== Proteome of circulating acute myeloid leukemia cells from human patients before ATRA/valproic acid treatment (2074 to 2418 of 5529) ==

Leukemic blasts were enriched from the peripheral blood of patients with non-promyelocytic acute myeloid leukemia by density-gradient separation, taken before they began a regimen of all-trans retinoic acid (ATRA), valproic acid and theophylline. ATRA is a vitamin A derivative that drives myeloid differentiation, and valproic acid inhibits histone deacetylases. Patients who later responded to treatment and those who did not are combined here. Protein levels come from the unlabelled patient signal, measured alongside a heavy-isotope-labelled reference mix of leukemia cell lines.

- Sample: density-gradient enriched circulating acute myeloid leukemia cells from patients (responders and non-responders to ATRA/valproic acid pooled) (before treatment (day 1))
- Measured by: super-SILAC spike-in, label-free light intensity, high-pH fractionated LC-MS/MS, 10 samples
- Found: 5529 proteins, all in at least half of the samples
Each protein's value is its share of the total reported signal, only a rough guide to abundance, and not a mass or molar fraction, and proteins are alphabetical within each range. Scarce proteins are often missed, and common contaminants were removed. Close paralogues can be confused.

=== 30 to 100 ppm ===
- AARS2 (Alanine--tRNA ligase, mitochondrial)
- ACOT13 (Acyl-coenzyme A thioesterase 13)
- ADD3 (Gamma-adducin)
- ADNP (Activity-dependent neuroprotector homeobox protein)
- AHCYL1 (S-adenosylhomocysteine hydrolase-like protein 1)
- ALOX5 (Polyunsaturated fatty acid 5-lipoxygenase)
- ARF4 (ADP-ribosylation factor 4)
- ARL1 (ADP-ribosylation factor-like protein 1)
- ATP11B (Phospholipid-transporting ATPase IF)
- ATP6V0A1 (V-type proton ATPase 116 kDa subunit a 1)
- ATP6V1C1 (V-type proton ATPase subunit C 1)
- ATPAF2 (ATP synthase mitochondrial F1 complex assembly factor 2)
- BAG6 (Large proline-rich protein BAG6)
- BCCIP (BRCA2 and CDKN1A-interacting protein)
- BCKDHB (2-oxoisovalerate dehydrogenase subunit beta, mitochondrial)
- BLVRA (Biliverdin reductase A)
- CCDC12 (Coiled-coil domain-containing protein 12)
- CCDC93 (Coiled-coil domain-containing protein 93)
- CD38 (ADP-ribosyl cyclase/cyclic ADP-ribose hydrolase 1)
- CDK5RAP3 (CDK5 regulatory subunit-associated protein 3)
- CDK6 (Cyclin-dependent kinase 6)
- CEBPZ (CCAAT/enhancer-binding protein zeta)
- CHAMP1 (Chromosome alignment-maintaining phosphoprotein 1)
- CHD1 (Chromodomain-helicase-DNA-binding protein 1)
- CHMP4B (Charged multivesicular body protein 4b)
- CLPTM1 (Putative lipid scramblase CLPTM1)
- CNOT9 (CCR4-NOT transcription complex subunit 9)
- COPS7B (COP9 signalosome complex subunit 7b)
- CSRP1 (Cysteine and glycine-rich protein 1)
- DCK (Deoxycytidine kinase)
- DCTN3 (Dynactin subunit 3)
- DDX19A (ATP-dependent RNA helicase DDX19A)
- DDX41 (Probable ATP-dependent RNA helicase DDX41)
- DDX54 (ATP-dependent RNA helicase DDX54)
- DENR (Density-regulated protein)
- DFFA (DNA fragmentation factor subunit alpha)
- DHODH (Dihydroorotate dehydrogenase (quinone), mitochondrial)
- DHX38 (Pre-mRNA-splicing factor ATP-dependent RNA helicase PRP16)
- DHX8 (ATP-dependent RNA helicase DHX8)
- DNAJA3 (DnaJ homolog subfamily A member 3, mitochondrial)
- EEF1E1 (Eukaryotic translation elongation factor 1 epsilon-1)
- ELF1 (ETS-related transcription factor Elf-1)
- EMC2 (ER membrane protein complex subunit 2)
- EPB42 (Protein 4.2)
- ERAP2 (Endoplasmic reticulum aminopeptidase 2)
- FGA (Fibrinogen alpha chain)
- FYB1 (FYN-binding protein 1)
- GALNT1 (Polypeptide N-acetylgalactosaminyltransferase 1)
- GEMIN5 (Gem-associated protein 5)
- GOLGA2 (Golgin subfamily A member 2)
- GPX4 (Phospholipid hydroperoxide glutathione peroxidase GPX4)
- GRWD1 (Glutamate-rich WD repeat-containing protein 1)
- GYG1 (Glycogenin-1)
- HGS (Hepatocyte growth factor-regulated tyrosine kinase substrate)
- HIGD1A (HIG1 domain family member 1A, mitochondrial)
- IAH1 (Isoamyl acetate-hydrolyzing esterase 1 homolog)
- IFI35 (Interferon-induced 35 kDa protein)
- INTS2 (Integrator complex subunit 2)
- INTS4 (Integrator complex subunit 4)
- IST1 (IST1 homolog)
- ITGAX (Integrin alpha-X)
- IWS1 (Protein IWS1 homolog)
- LCN2 (Neutrophil gelatinase-associated lipocalin)
- LIMS1 (LIM and senescent cell antigen-like-containing domain protein 1)
- LYPLA2 (Acyl-protein thioesterase 2)
- MAD1L1 (Mitotic spindle assembly checkpoint protein MAD1)
- MAPKAPK3 (MAP kinase-activated protein kinase 3)
- MBD3 (Methyl-CpG-binding domain protein 3)
- MCMBP (Mini-chromosome maintenance complex-binding protein)
- MEIS1 (Homeobox protein Meis1)
- METAP2 (Methionine aminopeptidase 2)
- MICOS10 (MICOS complex subunit MIC10)
- MRPL28 (Large ribosomal subunit protein bL28m)
- MRPL37 (Large ribosomal subunit protein mL37)
- MRPL46 (Large ribosomal subunit protein mL46)
- MRPS35 (Small ribosomal subunit protein mS35)
- MRTO4 (mRNA turnover protein 4 homolog)
- MTHFD1L (Monofunctional C1-tetrahydrofolate synthase, mitochondrial)
- MYCBP (c-Myc-binding protein)
- MYL1 (Myosin light chain 1/3, skeletal muscle isoform)
- MYOF (Myoferlin)
- NBN (Nibrin)
- NDUFA7 (NADH dehydrogenase [ubiquinone] 1 alpha subcomplex subunit 7)
- NDUFB1 (NADH dehydrogenase [ubiquinone] 1 beta subcomplex subunit 1)
- NDUFB5 (NADH dehydrogenase [ubiquinone] 1 beta subcomplex subunit 5, mitochondrial)
- NDUFB6 (NADH dehydrogenase [ubiquinone] 1 beta subcomplex subunit 6)
- NDUFC2/NDUFC2-KCTD14 (NADH dehydrogenase [ubiquinone] 1 subunit C2)
- NELFB (Negative elongation factor B)
- NOL9 (Polynucleotide 5'-hydroxyl-kinase NOL9)
- NSDHL (Sterol-4-alpha-carboxylate 3-dehydrogenase, decarboxylating)
- OSBP (Oxysterol-binding protein 1)
- PCCA (Propionyl-CoA carboxylase alpha chain, mitochondrial)
- PDCD5 (Programmed cell death protein 5)
- PITHD1 (PITH domain-containing protein 1)
- PLCB2 (1-phosphatidylinositol 4,5-bisphosphate phosphodiesterase beta-2)
- PNKP (Bifunctional polynucleotide phosphatase/kinase)
- POLR2D (DNA-directed RNA polymerase II subunit RPB4)
- POLR2G (DNA-directed RNA polymerase II subunit RPB7)
- POP1 (Ribonucleases P/MRP protein subunit POP1)
- PPIG (Peptidyl-prolyl cis-trans isomerase G)
- PRKRA (Interferon-inducible double-stranded RNA-dependent protein kinase activator A)
- PSMF1 (Proteasome inhibitor PI31 subunit)
- QDPR (Dihydropteridine reductase)
- RAC1 (Ras-related C3 botulinum toxin substrate 1)
- RAP1GDS1 (Rap1 GTPase-GDP dissociation stimulator 1)
- RBM27 (RNA-binding protein 27)
- RBM5 (RNA-binding protein 5)
- RCN2 (Reticulocalbin-2)
- RHOT1 (Mitochondrial Rho GTPase 1)
- RIF1 (Telomere-associated protein RIF1)
- RING1 (E3 ubiquitin-protein ligase RING1)
- RNASEH2B (Ribonuclease H2 subunit B)
- RNF40 (E3 ubiquitin-protein ligase BRE1B)
- SATB1 (DNA-binding protein SATB1)
- SCAMP3 (Secretory carrier-associated membrane protein 3)
- SCO1 (Protein SCO1 homolog, mitochondrial)
- SDF2L1 (Stromal cell-derived factor 2-like protein 1)
- SDHC (Succinate dehydrogenase cytochrome b560 subunit, mitochondrial)
- SEC16A (Protein transport protein Sec16A)
- SEC23IP (SEC23-interacting protein)
- SEPTIN11 (Septin-11)
- SLC35A4 (SLC35A4 upstream open reading frame protein)
- SLC44A1 (Choline transporter-like protein 1)
- SMNDC1 (Survival of motor neuron-related-splicing factor 30)
- SMPD4 (Sphingomyelin phosphodiesterase 4)
- SMS (Spermine synthase)
- SNX27 (Sorting nexin-27)
- SPCS1 (Signal peptidase complex subunit 1)
- STAT2 (Signal transducer and activator of transcription 2)
- SUMF2 (Inactive C-alpha-formylglycine-generating enzyme 2)
- TBL2 (Transducin beta-like protein 2)
- TDRKH (Tudor and KH domain-containing protein)
- TERF2 (Telomeric repeat-binding factor 2)
- TNPO3 (Transportin-3)
- TRABD (TraB domain-containing protein)
- TRIR (Telomerase RNA component interacting RNase)
- TRMT1L (tRNA (guanine(27)-N(2))-dimethyltransferase)
- TXNL4A (Thioredoxin-like protein 4A)
- UBE2K (Ubiquitin-conjugating enzyme E2 K)
- UHRF1 (E3 ubiquitin-protein ligase UHRF1)
- UTP18 (U3 small nucleolar RNA-associated protein 18 homolog)
- VPS35L (VPS35 endosomal protein-sorting factor-like)
- VTA1 (Vacuolar protein sorting-associated protein VTA1 homolog)
- WDFY1 (WD repeat and FYVE domain-containing protein 1)
- WDR46 (WD repeat-containing protein 46)
- WTAP (Pre-mRNA-splicing regulator WTAP)
- YY1 (Transcriptional repressor protein YY1)
- ZW10 (Centromere/kinetochore protein zw10 homolog)

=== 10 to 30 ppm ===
- ABCB7 (Iron-sulfur clusters transporter ABCB7, mitochondrial)
- ACSL5 (Long-chain-fatty-acid--CoA ligase 5)
- ACTR1B (Beta-centractin)
- ANKRD44 (Serine/threonine-protein phosphatase 6 regulatory ankyrin repeat subunit B)
- APOC3 (Apolipoprotein C-III)
- APOO (MICOS complex subunit MIC26)
- ARID1B (AT-rich interactive domain-containing protein 1B)
- ARID2 (AT-rich interactive domain-containing protein 2)
- ATRX (Transcriptional regulator ATRX)
- BABAM2 (BRISC and BRCA1-A complex member 2)
- BCL7C (B-cell CLL/lymphoma 7 protein family member C)
- BCS1L (Mitochondrial chaperone BCS1)
- BLOC1S1 (Biogenesis of lysosome-related organelles complex 1 subunit 1)
- BOLA2 (BolA-like protein 2)
- BRCC3 (Lys-63-specific deubiquitinase BRCC36)
- BRD3 (Bromodomain-containing protein 3)
- BROX (BRO1 domain-containing protein BROX)
- BYSL (Bystin)
- C4A/C4B (Complement C4-A)
- CAB39 (Calcium-binding protein 39)
- CCDC124 (Coiled-coil domain-containing protein 124)
- CD36 (Platelet glycoprotein 4)
- CFAP20 (Cilia- and flagella-associated protein 20)
- CHORDC1 (Cysteine and histidine-rich domain-containing protein 1)
- CIAO1 (Probable cytosolic iron-sulfur protein assembly protein CIAO1)
- CLN6 (Ceroid-lipofuscinosis neuronal protein 6)
- CNOT2 (CCR4-NOT transcription complex subunit 2)
- COL1A2 (Collagen alpha-2(I) chain)
- COMMD3 (COMM domain-containing protein 3)
- COMMD8 (COMM domain-containing protein 8)
- COPS6 (COP9 signalosome complex subunit 6)
- CRAT (Carnitine O-acetyltransferase)
- CRIP1 (Cysteine-rich protein 1)
- CRKL (Crk-like protein)
- CRLF3 (Cytokine receptor-like factor 3)
- CWC27 (Spliceosome-associated protein CWC27 homolog)
- CZIB (CXXC motif containing zinc binding protein)
- DBI (Acyl-CoA-binding protein)
- DBT (Lipoamide acyltransferase component of branched-chain alpha-keto acid dehydrogenase complex, mitochondrial)
- DERL1 (Derlin-1)
- DGKZ (Diacylglycerol kinase zeta)
- DHX30 (ATP-dependent RNA helicase DHX30)
- DHX36 (ATP-dependent DNA/RNA helicase DHX36)
- DNTTIP2 (Deoxynucleotidyltransferase terminal-interacting protein 2)
- DOK3 (Docking protein 3)
- DYNLRB1/DYNLRB2 (Dynein light chain roadblock-type 1)
- EIF2AK2 (Interferon-induced, double-stranded RNA-activated protein kinase)
- EMG1 (Ribosomal RNA small subunit methyltransferase NEP1)
- EML2 (Echinoderm microtubule-associated protein-like 2)
- EPS15L1 (Epidermal growth factor receptor substrate 15-like 1)
- EVL (Ena/VASP-like protein)
- EXOC4 (Exocyst complex component 4)
- F10 (Coagulation factor X)
- FADS2 (Acyl-CoA 6-desaturase)
- FKBP2 (Peptidyl-prolyl cis-trans isomerase FKBP2)
- FRG1 (Protein FRG1)
- GABPA (GA-binding protein alpha chain)
- GAPVD1 (GTPase-activating protein and VPS9 domain-containing protein 1)
- GBA1 (Lysosomal acid glucosylceramidase)
- GIGYF2 (GRB10-interacting GYF protein 2)
- GNG2 (Guanine nucleotide-binding protein G(I)/G(S)/G(O) subunit gamma-2)
- GOLGA3 (Golgin subfamily A member 3)
- GTF2F2 (General transcription factor IIF subunit 2)
- GTF3C2 (General transcription factor 3C polypeptide 2)
- HMG20A (High mobility group protein 20A)
- HMGB3 (High mobility group protein B3)
- HMGN1 (Non-histone chromosomal protein HMG-14)
- HOOK3 (Protein Hook homolog 3)
- IDUA (Alpha-L-iduronidase)
- IGHA1 (Immunoglobulin heavy constant alpha 1)
- IL6ST (Interleukin-6 receptor subunit beta)
- IMPDH1 (Inosine-5'-monophosphate dehydrogenase 1)
- INTS10 (Integrator complex subunit 10)
- IRAG2 (Inositol 1,4,5-triphosphate receptor associated 2)
- JAK3 (Tyrosine-protein kinase JAK3)
- KIF13B (Kinesin-like protein KIF13B)
- KIF15 (Kinesin-like protein KIF15)
- LANCL1 (Glutathione S-transferase LANCL1)
- LEMD2 (LEM domain-containing protein 2)
- LEMD3 (Inner nuclear membrane protein Man1)
- LPCAT1 (Lysophosphatidylcholine acyltransferase 1)
- LRPAP1 (Alpha-2-macroglobulin receptor-associated protein)
- MAP1S (Microtubule-associated protein 1S)
- MARF1 (Meiosis regulator and mRNA stability factor 1)
- MBD2 (Methyl-CpG-binding domain protein 2)
- MMS19 (MMS19 nucleotide excision repair protein homolog)
- MMUT (Methylmalonyl-CoA mutase, mitochondrial)
- MOB4 (MOB-like protein phocein)
- MRPL13 (Large ribosomal subunit protein uL13m)
- MRPL15 (Large ribosomal subunit protein uL15m)
- MRPL19 (Large ribosomal subunit protein bL19m)
- MRPL38 (Large ribosomal subunit protein mL38)
- MRPL39 (Large ribosomal subunit protein mL39)
- MRPS2 (Small ribosomal subunit protein uS2m)
- MRPS27 (Small ribosomal subunit protein mS27)
- MRPS34 (Small ribosomal subunit protein mS34)
- MTPAP (Poly(A) RNA polymerase, mitochondrial)
- NAPG (Gamma-soluble NSF attachment protein)
- NBAS (NBAS subunit of NRZ tethering complex)
- NBEAL2 (Neurobeachin-like protein 2)
- NDUFA2 (NADH dehydrogenase [ubiquinone] 1 alpha subcomplex subunit 2)
- NDUFA6 (NADH dehydrogenase [ubiquinone] 1 alpha subcomplex subunit 6)
- NDUFB7 (NADH dehydrogenase [ubiquinone] 1 beta subcomplex subunit 7)
- NDUFS4 (NADH dehydrogenase [ubiquinone] iron-sulfur protein 4, mitochondrial)
- NFS1 (Cysteine desulfurase)
- NLN (Neurolysin, mitochondrial)
- NOC3L (Nucleolar complex protein 3 homolog)
- NOL10 (Nucleolar protein 10)
- NOL11 (Nucleolar protein 11)
- NPTN (Neuroplastin)
- NT5C2 (Cytosolic purine 5'-nucleotidase)
- NUP58 (Nucleoporin p58/p45)
- OTULINL (Inactive ubiquitin thioesterase OTULINL)
- P3H1 (Prolyl 3-hydroxylase 1)
- PARVG (Gamma-parvin)
- PCM1 (Pericentriolar material 1 protein)
- PDAP1 (28 kDa heat- and acid-stable phosphoprotein)
- PDK3 ([Pyruvate dehydrogenase (acetyl-transferring)] kinase isozyme 3, mitochondrial)
- PFDN2 (Prefoldin subunit 2)
- PGRMC1 (Membrane-associated progesterone receptor component 1)
- PIP4P1 (Type 1 phosphatidylinositol 4,5-bisphosphate 4-phosphatase)
- PLAUR (Urokinase plasminogen activator surface receptor)
- PLEKHO2 (Pleckstrin homology domain-containing family O member 2)
- PLPBP (Pyridoxal phosphate homeostasis protein)
- PNPLA6 (Patatin-like phospholipase domain-containing protein 6)
- POFUT1 (GDP-fucose protein O-fucosyltransferase 1)
- POLD2 (DNA polymerase delta subunit 2)
- PPIL4 (Peptidyl-prolyl cis-trans isomerase-like 4)
- PPP1CC (Serine/threonine-protein phosphatase PP1-gamma catalytic subunit)
- PPP1R12A (Protein phosphatase 1 regulatory subunit 12A)
- PPP4R2 (Serine/threonine-protein phosphatase 4 regulatory subunit 2)
- PRPSAP2 (Phosphoribosyl pyrophosphate synthase-associated protein 2)
- PRRC1 (Protein PRRC1)
- PTPN11 (Tyrosine-protein phosphatase non-receptor type 11)
- PTPRJ (Receptor-type tyrosine-protein phosphatase eta)
- PYCR2 (Pyrroline-5-carboxylate reductase 2)
- PYM1 (Partner of Y14 and mago)
- QSOX1 (Sulfhydryl oxidase 1)
- RAB11FIP1 (Rab11 family-interacting protein 1)
- RAB31 (Ras-related protein Rab-31)
- RAB35 (Ras-related protein Rab-35)
- RAB4B (Ras-related protein Rab-4B)
- RAP1A (Ras-related protein Rap-1A)
- RBM33 (RNA-binding protein 33)
- RBPJ (Recombining binding protein suppressor of hairless)
- RBX1 (E3 ubiquitin-protein ligase RBX1)
- RDH14 (Retinol dehydrogenase 14)
- RFC4 (Replication factor C subunit 4)
- ROCK2 (Rho-associated protein kinase 2)
- RPRD2 (Regulation of nuclear pre-mRNA domain-containing protein 2)
- RPS6KA1 (Ribosomal protein S6 kinase alpha-1)
- RTCA (RNA 3'-terminal phosphate cyclase)
- RUNX1 (Runt-related transcription factor 1)
- SAP30BP (SAP30-binding protein)
- SCAF11 (Protein SCAF11)
- SCAMP1 (Secretory carrier-associated membrane protein 1)
- SCARB2 (Lysosome membrane protein 2)
- SERPINB8 (Serpin B8)
- SGTA (Small glutamine-rich tetratricopeptide repeat-containing protein alpha)
- SIGMAR1 (Sigma non-opioid intracellular receptor 1)
- SLC25A22 (Mitochondrial glutamate carrier 1)
- SLK (STE20-like serine/threonine-protein kinase)
- SNCA (Alpha-synuclein)
- SPRYD4 (SPRY domain-containing protein 4)
- SQSTM1 (Sequestosome-1)
- SRGN (Serglycin)
- SRSF4 (Serine/arginine-rich splicing factor 4)
- STAT6 (Signal transducer and activator of transcription 6)
- SWAP70 (Switch-associated protein 70)
- SYTL1 (Synaptotagmin-like protein 1)
- TARS2 (Threonine--tRNA ligase, mitochondrial)
- TES (Testin)
- TFG (Protein TFG)
- THOC3 (THO complex subunit 3)
- TIA1 (Cytotoxic granule associated RNA binding protein TIA1)
- TIMM23/TIMM23B (Mitochondrial import inner membrane translocase subunit Tim23)
- TMED5 (Transmembrane emp24 domain-containing protein 5)
- TMEM214 (Transmembrane protein 214)
- TMEM30A (Cell cycle control protein 50A)
- TMX4 (Thioredoxin-related transmembrane protein 4)
- TRIM21 (E3 ubiquitin-protein ligase TRIM21)
- TRIM22 (E3 ubiquitin-protein ligase TRIM22)
- TUBGCP3 (Gamma-tubulin complex component 3)
- TXN2 (Thioredoxin, mitochondrial)
- UBE2O ((E3-independent) E2 ubiquitin-conjugating enzyme)
- UBE3A (Ubiquitin-protein ligase E3A)
- UPF2 (Regulator of nonsense transcripts 2)
- VAC14 (Protein VAC14 homolog)
- VBP1 (Prefoldin subunit 3)
- VMP1 (Vacuole membrane protein 1)
- VPS16 (Vacuolar protein sorting-associated protein 16 homolog)
- WDR26 (WD repeat-containing protein 26)
- WDR81 (WD repeat-containing protein 81)
- WDR91 (WD repeat-containing protein 91)
- YARS2 (Tyrosine--tRNA ligase, mitochondrial)
- YTHDC1 (YTH domain-containing protein 1)
- ZC3H18 (Zinc finger CCCH domain-containing protein 18)